YHC1 (U1 small nuclear ribonucleoprotein C) in Saccharomyces cerevisiae

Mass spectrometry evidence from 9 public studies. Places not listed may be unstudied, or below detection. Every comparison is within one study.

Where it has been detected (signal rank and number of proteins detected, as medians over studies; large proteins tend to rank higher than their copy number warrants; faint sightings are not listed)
* cultured cells | rank 2300 of 3800 (4 studies, 1500 to 2600)

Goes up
* Saccharomyces cerevisiae chemostat cultures at dilution rate 0.2 per hour; nitrogen limitation (C/N 50) vs carbon limitation: 1.5× (n=2)
* whole-cell homogenate of Saccharomyces cerevisiae (strain SSY122) cells grown in SCD medium; 2 ug/ml tunicamycin (3 h) vs untreated: quantified only in tunicamycin (n=3)

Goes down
* chromatin fraction of alpha-factor G1-arrested Saccharomyces cerevisiae cells; Zeocin vs untreated, in wild-type cells: 1.6× (n=3)
* haploid Saccharomyces cerevisiae cells grown in SCD medium; prior heat shock vs no heat shock, 1 h glucose starvation: 1.7× (n=4)

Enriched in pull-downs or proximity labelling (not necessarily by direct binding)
* anti-HA pull-downs from Saccharomyces cerevisiae cell lysates; HA-PUB1 WT pull-down vs background control pull-down: 3.3× (n=5)
* anti-FLAG pull-downs from Saccharomyces cerevisiae cells; FLAG-tagged Jlp2 pull-down vs HA-tagged Jlp2 control: 9.9× (n=4)